**Sus scrofa HSPB2 – Uncharacterized protein**

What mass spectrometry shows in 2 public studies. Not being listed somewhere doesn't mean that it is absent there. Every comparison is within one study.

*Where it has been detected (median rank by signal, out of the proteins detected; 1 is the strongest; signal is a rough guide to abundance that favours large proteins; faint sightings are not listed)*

right atrium; rank 280 of 5200 (1 study)
left ventricle; rank 280 of 5000 (1 study)
left atrium; rank 310 of 5200 (1 study)
right ventricle; rank 330 of 5000 (1 study)
heart left ventricle; rank 350 of 1300 (1 study)
skeletal muscle; rank 430 of 730 (1 study)